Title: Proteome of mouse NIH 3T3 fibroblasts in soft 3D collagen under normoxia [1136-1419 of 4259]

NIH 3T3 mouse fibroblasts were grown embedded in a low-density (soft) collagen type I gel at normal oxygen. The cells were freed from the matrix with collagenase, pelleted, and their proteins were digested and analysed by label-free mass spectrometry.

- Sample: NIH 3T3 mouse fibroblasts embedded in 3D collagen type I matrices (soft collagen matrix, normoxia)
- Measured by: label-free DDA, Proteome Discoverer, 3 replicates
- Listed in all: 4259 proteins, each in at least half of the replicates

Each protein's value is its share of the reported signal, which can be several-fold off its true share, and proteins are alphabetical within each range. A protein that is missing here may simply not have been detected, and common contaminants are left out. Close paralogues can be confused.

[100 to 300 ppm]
- Aarsd1
- Abcd3
- Acad8
- Acadsb
- Aco1
- Adss2
- Afdn
- Aldh3a2
- Ank3
- Anxa11
- Apex1
- Arhgef2
- Arpc5l
- Atp5me
- Atp6v1h
- Bag2
- Bax
- Baz1b
- Bop1
- Brix1
- C1qbp
- C3
- Cab39
- Calm2
- Capn1
- Cars1
- Casp3
- Cbr2
- Cbx5
- Cdc42
- Cdv3
- Cep162
- Cep170
- Cfl2
- Chmp4b
- Clpx
- Cnpy2
- Colgalt1
- Cpsf6
- Cryz
- Csnk2a2
- Cspg4
- Ctnnbl1
- Ctsl
- Cul3
- Cul4b
- Cyb5b
- Dcps
- Ddah2
- Ddx19a
- Ddx42
- Decr1
- Dhfr
- Dnajb11
- Dnm2
- Dpp3
- Drg2
- Dsp
- Dync1i2
- Dync1li1
- Ebna1bp2
- Efhd2
- Eif2ak2
- Eif3m
- Eif4a2
- Eif6
- Emd
- Erh
- Erlin2
- Erp29
- Erp44
- Esyt1
- Etfdh
- Exoc3
- Fam114a1
- FAM120A
- Fen1
- Fkbp1a
- Flii
- Galnt2
- Gclm
- Gfm1
- Gfus
- Glrx3
- Gnao1
- Gnpda1
- Golga3
- Gstm5
- H2-D1
- H6pd
- Hdgfl2
- Hectd1
- Hmgcs1
- Hspbp1
- Ipo4
- Lmnb2
- Lpp
- Lrrc47
- Lsm6
- Lsm8
- Magoh
- Man2b2
- Map2k3
- Map4k5
- Mapk3
- Mmp14
- Mob1a
- Mprip
- Mrpl12
- Mrps15
- Mrto4
- Mtarc2
- Mtch1
- Mtch2
- Mvb12a
- Myadm
- Mydgf
- Nampt
- Napa
- Naxe
- Ncbp3
- Nedd4l
- Nifk
- Nln
- Nolc1
- Nptn
- Nup133
- Nup155
- Nup54
- Pafah1b3
- Parva
- Pdcd10
- Pdcd11
- Pdcd6
- Pdgfrb
- Pdk3
- Pfdn1
- Pfdn6
- Pfn2
- Pgm2
- Picalm
- Plbd2
- Plcg1
- Plod1
- Pno1
- Ppa2
- Ppp2r2a
- Prpf40a
- Prrx1
- Psmd5
- Ptbp2
- Ptges3
- Ptpa
- Ptpn23
- Ptpn9
- Pum3
- Purb
- Rab1b
- Rab32
- Rab6a
- Rangap1
- Rbbp7
- Reep5
- Rfc2
- Rheb
- Rock2
- Rpa1
- Rpl22l1
- Rpl37
- Rpl37a
- Rtn3
- RTRAF
- Sap18
- Sec61b
- Sfxn1
- Sh3pxd2b
- Slc25a10
- Slc3a2
- Snrnp40
- Snrpb2
- Snrpd1
- Snrpg
- Snw1
- Snx6
- Spr
- Srp68
- Ssbp1
- Ssr4
- Stx8
- Sucla2
- Swap70
- Tagln
- Tbl3
- Timm50
- Tjp2
- Tm9sf3
- Tmed2
- Tomm40
- Tpd52l2
- Tra2a
- Tra2b
- Tsg101
- Tsn
- U2surp
- Ube2d3
- Ube2m
- Ubqln2
- Ubr4
- Ubxn1
- Uqcrb
- Uqcrfs1
- Usp7
- Utp20
- Vapb
- Vps26a
- Vps29
- Xrn2
- Zmpste24
- Zng1

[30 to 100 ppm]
- Akt1
- Anp32e
- Arf5
- Bcat2
- Ccdc47
- Cdkn2aip
- Clint1
- Col12a1
- Cops3
- Cops6
- Cpne3
- Csad
- Ctnnb1
- Ddx18
- Dnajc11
- Ech1
- Eif1ax
- Eif3g
- Eloc
- Gatd3
- Gdi1
- Get3
- Gna11
- Gss
- Gusb
- Hgs
- Hibadh
- Hibch
- Hmox1
- Hsd17b11
- Ik
- Klc1
- Lbr
- Map2k1
- Marcksl1
- Mat2b
- Micall2
- Nmral1
- Nucks1
- Ogt
- Pes1
- Plpbp
- Ppfibp1
- Prkar2a
- Prmt5
- Prpf31
- Psap
- Psph
- Ptcd3
- Ptk7
- Rnmt
- Rpf2
- Rrp15
- Samhd1
- Sec63
- Sh3bgrl3
- Smarca4
- Spag9
- Tbc1d15
- Tfam
- Tmed4
- Tmsb4x
- Uqcrq
- Vbp1
- Wbp11